# hem12 (Uroporphyrinogen decarboxylase), Schizosaccharomyces pombe [Q9USJ5]

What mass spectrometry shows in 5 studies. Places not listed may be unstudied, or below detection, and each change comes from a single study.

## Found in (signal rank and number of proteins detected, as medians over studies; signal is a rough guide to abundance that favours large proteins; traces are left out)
- cultured cells — rank 890 of 1800 (4 studies, 740 to 1300)

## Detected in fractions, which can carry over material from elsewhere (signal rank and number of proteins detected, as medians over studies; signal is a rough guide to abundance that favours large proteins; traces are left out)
- cultured cells, culture medium — rank 810 of 2800 (1 study)

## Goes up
- phosphate starvation for 12 h vs phosphate-replete medium [culture medium of Schizosaccharomyces pombe cells grown in defined synthetic medium for 12 h]: 3.7× (n=3)